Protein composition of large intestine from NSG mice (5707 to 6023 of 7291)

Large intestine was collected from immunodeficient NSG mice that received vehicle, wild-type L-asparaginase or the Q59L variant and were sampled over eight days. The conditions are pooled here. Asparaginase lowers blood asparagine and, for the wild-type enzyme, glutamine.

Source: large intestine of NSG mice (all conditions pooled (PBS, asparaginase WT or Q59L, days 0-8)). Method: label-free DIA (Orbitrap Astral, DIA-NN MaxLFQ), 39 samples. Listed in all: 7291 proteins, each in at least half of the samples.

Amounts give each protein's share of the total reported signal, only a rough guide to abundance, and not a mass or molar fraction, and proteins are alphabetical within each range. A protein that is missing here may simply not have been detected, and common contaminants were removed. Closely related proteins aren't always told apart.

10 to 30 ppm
Aatf Protein AATF
Abitram Protein Abitram
Acbd6 Acyl-CoA-binding domain-containing protein 6
Adck1 AarF domain-containing protein kinase 1
Adgrg3 Adhesion G protein-coupled receptor G3
Ago3 Protein argonaute-3
Alg14 UDP-N-acetylglucosamine transferase subunit ALG14
Ankh Mineralization regulator ANKH
Ankrd28 Serine/threonine-protein phosphatase 6 regulatory ankyrin repeat subunit A
Ankzf1 tRNA endonuclease ANKZF1
Antxr2 Anthrax toxin receptor 2
Ap4e1 AP-4 complex subunit epsilon-1
Apc Adenomatous polyposis coli protein
Aplf Aprataxin and PNK-like factor
Arg1 Arginase-1
Arhgap10 Rho GTPase-activating protein 10
Arhgap39 Rho GTPase-activating protein 39
Arhgap42 Rho GTPase-activating protein 42
Arhgef28 Rho guanine nucleotide exchange factor 28
Arid4a AT-rich interactive domain-containing protein 4A
Arrdc1 Arrestin domain-containing protein 1
Asz1 Ankyrin repeat, SAM and basic leucine zipper domain-containing protein 1
Atad2 ATPase family AAA domain-containing protein 2
Atp8a2 Phospholipid-transporting ATPase IB
AW551984 von Willebrand factor A domain-containing protein 5A
B3GNT2 N-acetyllactosaminide beta-1,3-N-acetylglucosaminyltransferase 2
B4galt5 Beta-1,4-galactosyltransferase 5
Baz1a Bromodomain adjacent to zinc finger domain protein 1A
Bcar3 Breast cancer anti-estrogen resistance protein 3 homolog
Bcl9l B-cell CLL/lymphoma 9-like protein
Becn1 Beclin-1
Bet1 BET1 homolog
Borcs7 BLOC-1-related complex subunit 7
Brap BRCA1-associated protein
Brd8 Bromodomain-containing protein 8
C2cd2 C2 domain-containing protein 2
Cacnb2 Voltage-dependent L-type calcium channel subunit beta-2
Ccdc88a Girdin
Ccm2 Cerebral cavernous malformations protein 2 homolog
Ccnt1 Cyclin-T1
Cebpz CCAAT/enhancer-binding protein zeta
Cep135 Centrosomal protein of 135 kDa
Cfd Complement factor D
Clca3b Chloride channel accessory 3B
Clptm1l Lipid scramblase CLPTM1L
Cnksr3 Connector enhancer of kinase suppressor of ras 3
Col4a5
Cpb2 Carboxypeptidase B2
Cpne8 Copine-8
Csf1r Macrophage colony-stimulating factor 1 receptor
Csnk1g1 Casein kinase I isoform gamma-1
Ctdspl CTD small phosphatase-like protein
Ctdspl2 CTD small phosphatase-like protein 2
Ctso Cathepsin O
Cttnbp2 Cortactin-binding protein 2
Cutal CutA divalent cation tolerance homolog-like
Cwc27 Spliceosome-associated protein CWC27 homolog
Cyp2c67 Cytochrome P450, family 2, subfamily c, polypeptide 67
Ddx24 ATP-dependent RNA helicase DDX24
Ddx56 Probable ATP-dependent RNA helicase DDX56
Dennd1b DENN domain-containing protein 1B
Dennd2b DENN domain-containing protein 2B
Dmap1 DNA methyltransferase 1-associated protein 1
Dnajc15 DnaJ homolog subfamily C member 15
Dock8 Dedicator of cytokinesis protein 8
Dpysl4 Dihydropyrimidinase-related protein 4
Dut Deoxyuridine 5'-triphosphate nucleotidohydrolase
E2f4 Transcription factor E2F4
Ecd Protein ecdysoneless homolog
Ehmt2 Histone-lysine N-methyltransferase EHMT2
Eif2ak3 Eukaryotic translation initiation factor 2-alpha kinase 3
Elavl4 ELAV-like protein 4
Epha7 Ephrin type-A receptor 7
Ephb4 Ephrin type-B receptor 4
Eps8l1 Epidermal growth factor receptor kinase substrate 8-like protein 1
Erbb2 Receptor tyrosine-protein kinase erbB-2
Exoc6 Exocyst complex component 6
Exosc7 Exosome complex exonuclease RRP42
Fam120b Constitutive coactivator of peroxisome proliferator-activated receptor gamma
Fam185a Protein FAM185A
Fam210b Protein FAM210B, mitochondrial
Fam241a Uncharacterized protein FAM241A
Fam83g Protein FAM83G
Fbxl20 F-box/LRR-repeat protein 20
Fbxl8 F-box/LRR-repeat protein 8
Fbxo2 F-box only protein 2
Fbxo30 F-box only protein 30
Fbxo42 F-box only protein 42
Flrt3 Leucine-rich repeat transmembrane protein FLRT3
Fmnl3 Formin-like protein 3
Fndc3b Fibronectin type III domain-containing protein 3B
Fosl2 Fos-related antigen 2
Frmd4a FERM domain-containing protein 4A
Fsd1l FSD1-like protein
Fstl1 Follistatin-related protein 1
Gemin6 Gem-associated protein 6
Gga2 ADP-ribosylation factor-binding protein GGA2
Glce D-glucuronyl C5-epimerase
Gpc6 Glypican-6
Gpcpd1 Glycerophosphocholine phosphodiesterase GPCPD1
Gpsm3 G-protein-signaling modulator 3
Gramd4 GRAM domain-containing protein 4
Gse1 Genetic suppressor element 1
Gxylt1 Glucoside xylosyltransferase 1
Hepacam2 HEPACAM family member 2
Hirip3 HIRA-interacting protein 3
Hltf Helicase-like transcription factor
Hmbox1 Homeobox-containing protein 1
Homer3 Homer protein homolog 3
Hpse Heparanase
Hsd17b7 3-keto-steroid reductase/17-beta-hydroxysteroid dehydrogenase 7
Ifngr1 Interferon gamma receptor 1
Ift74 Intraflagellar transport protein 74 homolog
Ipo8 Importin-8
Itgb2 Integrin beta-2
Itgb5 Integrin beta-5
Itgb6 Integrin beta-6
Jcad Junctional cadherin 5-associated protein
Kalrn Kalirin
Kdelr3 ER lumen protein-retaining receptor 3
Khnyn Protein KHNYN
Klc3 Kinesin light chain 3
Klf13 Krueppel-like factor 13
Ldb1 LIM domain-binding protein 1
Leng9 Leukocyte receptor cluster member 9
Lhpp Phospholysine phosphohistidine inorganic pyrophosphate phosphatase
Lpin3 Phosphatidate phosphatase LPIN3
LRWD1 Leucine-rich repeat and WD repeat-containing protein 1
Mab21l2 Protein mab-21-like 2
Maco1 Macoilin
Map2k7 Dual specificity mitogen-activated protein kinase kinase 7
Map4k3 Mitogen-activated protein kinase kinase kinase kinase 3
Mapk12 Mitogen-activated protein kinase 12
Mapk8 Mitogen-activated protein kinase 8
Mapkapk3 MAP kinase-activated protein kinase 3
Mapre3 Microtubule-associated protein RP/EB family member 3
Mcc Mutated in colorectal cancers
Mcrs1 Microspherule protein 1
Med16 Mediator of RNA polymerase II transcription subunit 16
Med23 Mediator of RNA polymerase II transcription subunit 23
Med30 Mediator of RNA polymerase II transcription subunit 30
Mef2d Myocyte-specific enhancer factor 2D
Men1 Menin
Mgrn1 E3 ubiquitin-protein ligase MGRN1
Mid1ip1 Mid1-interacting protein 1
Mphosph6 M-phase phosphoprotein 6
Mpl Thrombopoietin receptor
Mrs2 Magnesium transporter MRS2 homolog, mitochondrial
Mrtfa Myocardin-related transcription factor A
Mthfd2l Bifunctional methylenetetrahydrofolate dehydrogenase/cyclohydrolase 2, mitochondrial
Mtrr Methionine synthase reductase
Mul1 Mitochondrial ubiquitin ligase activator of NFKB 1
Myo1g Unconventional myosin-Ig
Nars2 Asparaginyl-tRNA synthetase
Nbn Nibrin
Ncf2 Neutrophil cytosol factor 2
Ncoa1 Nuclear receptor coactivator 1
Ncoa3 Nuclear receptor coactivator 3
Negr1 Neuronal growth regulator 1
Nf2 Merlin
Nfatc1 Nuclear factor of activated T-cells, cytoplasmic 1
Nmnat1 Nicotinamide/nicotinic acid mononucleotide adenylyltransferase 1
Nmnat3 Nicotinamide/nicotinic acid mononucleotide adenylyltransferase 3
Nol6 Nucleolar protein 6
Nol9 Polynucleotide 5'-hydroxyl-kinase NOL9
Nop9 Nucleolar protein 9
Nos3 Nitric oxide synthase 3
Nsun6 tRNA (cytosine(72)-C(5))-methyltransferase NSUN6
Nt5dc2 5'-nucleotidase domain containing 2
Nub1 NEDD8 ultimate buster 1
Numbl Numb-like protein
Ophn1 Oligophrenin-1
Optn Optineurin
Pan2 PAN2-PAN3 deadenylation complex catalytic subunit Pan2
Parn Poly(A)-specific ribonuclease PARN
Parp10 Protein mono-ADP-ribosyltransferase PARP10
Paxbp1 PAX3- and PAX7-binding protein 1
Pbk Lymphokine-activated killer T-cell-originated protein kinase
Pcnx3 Pecanex-like protein 3
Pcsk2 Neuroendocrine convertase 2
Pdzd2 PDZ domain-containing protein 2
Penk Proenkephalin-A
Phax Phosphorylated adapter RNA export protein
Phf10 PHD finger protein 10
Phf12 PHD finger protein 12
Phip PH-interacting protein
Phrf1 PHD and RING finger domain-containing protein 1
Pi4k2b Phosphatidylinositol 4-kinase type 2-beta
Pign GPI ethanolamine phosphate transferase 1
Pikfyve 1-phosphatidylinositol 3-phosphate 5-kinase
Pip5k1a Phosphatidylinositol 4-phosphate 5-kinase type-1 alpha
Pitpnm1 Membrane-associated phosphatidylinositol transfer protein 1
Plxdc2 Plexin domain-containing protein 2
Plxna2 Plexin-A2
Plxnd1 Plexin-D1
Pnisr Arginine/serine-rich protein PNISR
Poglut2 Protein O-glucosyltransferase 2
Polr1a DNA-directed RNA polymerase I subunit RPA1
Polr3c DNA-directed RNA polymerase III subunit RPC3
Ppip5k1 Inositol hexakisphosphate and diphosphoinositol-pentakisphosphate kinase 1
Ppm1k Protein phosphatase Mn(2+)-dependent 1K
Prdm2 PR domain zinc finger protein 2
Prkce Protein kinase C epsilon type
Ptch2 Protein patched homolog 2
Ptprs Receptor-type tyrosine-protein phosphatase S
Qsox2 Sulfhydryl oxidase 2
Rab24 Ras-related protein Rab-24
Rab37 Ras-related protein Rab-37
Rae1 mRNA export factor
Ralgapa1 Ral GTPase-activating protein subunit alpha-1
Rapgef1 CRK SH3-binding GNRP
Rassf2 Ras association domain-containing protein 2
Rbfa Putative ribosome-binding factor A, mitochondrial
Rbm28 RNA-binding protein 28
Rbpj Recombining binding protein suppressor of hairless
Rc3h1 Roquin-1
Rel Proto-oncogene c-Rel
Rex1bd Required for excision 1-B domain-containing protein
Rexo4 RNA exonuclease 4
Rfc1 Replication factor C subunit 1
Rftn2 Raftlin-2
Rfx1 MHC class II regulatory factor RFX1
Rhbdf1 Inactive rhomboid protein 1
Ripor1 Rho family-interacting cell polarization regulator 1
Rmdn2 Regulator of microtubule dynamics protein 2
Rmnd5a E3 ubiquitin-protein ligase RMND5A
Rnf121 E3 ubiquitin ligase Rnf121
Rnft1 E3 ubiquitin-protein ligase RNFT1
Robo1 Roundabout homolog 1
Robo2 Roundabout homolog 2
Rufy2 RUN and FYVE domain-containing protein 2
Rxra Retinoic acid receptor RXR-alpha
Sap18 Histone deacetylase complex subunit SAP18
Sbf2 Myotubularin-related protein 13
Sdhaf1 Succinate dehydrogenase assembly factor 1, mitochondrial
Sdk2 Protein sidekick-2
Selenot Thioredoxin reductase-like selenoprotein T
Sema7a Semaphorin-7A
Setd1a Histone-lysine N-methyltransferase SETD1A
Setd2 Histone-lysine N-methyltransferase SETD2
Sh3bgr SH3 domain-binding glutamic acid-rich protein
Sh3bp4 SH3 domain-binding protein 4
Sharpin Sharpin
Shoc2 Leucine-rich repeat protein SHOC-2
Sigirr Single Ig IL-1-related receptor
Sike1 Suppressor of IKBKE 1
Sirt1 NAD-dependent protein deacetylase sirtuin-1
Skap2 Src kinase-associated phosphoprotein 2
Slc20a1 Sodium-dependent phosphate transporter 1
Slc22a23 Solute carrier family 22 member 23
Slc7a1 High affinity cationic amino acid transporter 1
Slc7a6os Probable RNA polymerase II nuclear localization protein SLC7A6OS
Slfn5 Schlafen family member 5
Smc5 Structural maintenance of chromosomes protein 5
Snapin SNARE-associated protein Snapin
Snip1 Smad nuclear-interacting protein 1
Snx11 Sorting nexin-11
Srbd1 S1 RNA-binding domain-containing protein 1
St3gal1 CMP-N-acetylneuraminate-beta-galactosamide-alpha-2,3-sialyltransferase 1
St6galnac2 Alpha-N-acetylgalactosaminide alpha-2,6-sialyltransferase 2
Stac2 SH3 and cysteine-rich domain-containing protein 2
Stard13 StAR-related lipid transfer protein 13
Stk11 Serine/threonine-protein kinase STK11
Stk26 Serine/threonine-protein kinase 26
Stx16 Syntaxin-16
Stx1a Syntaxin-1A
Sync Syncoilin
Syne3 Nesprin-3
Synj2 Synaptojanin-2
Syt7 Synaptotagmin-7
Tab2 TGF-beta-activated kinase 1 and MAP3K7-binding protein 2
Tada3 Transcriptional adapter 3
Taf15 TAF15 RNA polymerase II, TATA box binding protein (TBP)-associated factor
Tapt1 Transmembrane anterior posterior transformation protein 1
Tasor2 Protein TASOR 2
Tbc1d22b TBC1 domain family, member 22B
Tbk1 Serine/threonine-protein kinase TBK1
Terf2ip Telomeric repeat-binding factor 2-interacting protein 1
Tfeb Transcription factor EB
Tgfbr2 TGF-beta receptor type-2
Tmed1 Transmembrane emp24 domain-containing protein 1
Tnik Traf2 and NCK-interacting protein kinase
Tor1b Torsin-1B
Trafd1 TRAF-type zinc finger domain-containing protein 1
Trex1 Three-prime repair exonuclease 1
Trim24 Transcription intermediary factor 1-alpha
Tshz1 Teashirt homolog 1
Ttc39b Tetratricopeptide repeat protein 39B
Ttc5 Tetratricopeptide repeat protein 5
Txndc11 Thioredoxin domain-containing protein 11
Ube3b Ubiquitin-protein ligase E3B
Ubxn4 UBX domain-containing protein 4
Unc93b1 Protein unc-93 homolog B1
Usp13 Ubiquitin carboxyl-terminal hydrolase 13
Usp16 Ubiquitin carboxyl-terminal hydrolase 16
Usp32 Ubiquitin carboxyl-terminal hydrolase 32
Utp20 Small subunit processome component 20 homolog
Utp4 U3 small nucleolar RNA-associated protein 4 homolog
Vav1 Proto-oncogene vav
Vipas39 Spermatogenesis-defective protein 39 homolog
Vps37b Vacuolar protein sorting-associated protein 37B
Vps39 Vam6/Vps39-like protein
Vsig2 V-set and immunoglobulin domain-containing protein 2
Wdfy4 WD repeat- and FYVE domain-containing protein 4
Wdr47 WD repeat-containing protein 47
Wdr75 WD repeat-containing protein 75
Xpnpep3 Xaa-Pro aminopeptidase 3
Xrcc4 DNA repair protein XRCC4
Ybx2 Y-box-binding protein 2
Ythdc1 YTH domain-containing protein 1
Zfand2b AN1-type zinc finger protein 2B
Zfp947 Predicted gene, EG210853
Zftraf1 Zinc finger TRAF-type-containing protein 1
Zfyve16 Zinc finger FYVE domain-containing protein 16
Zhx3 Zinc fingers and homeoboxes protein 3
Zmym2 Zinc finger MYM-type protein 2
Znf106 Zinc finger protein 106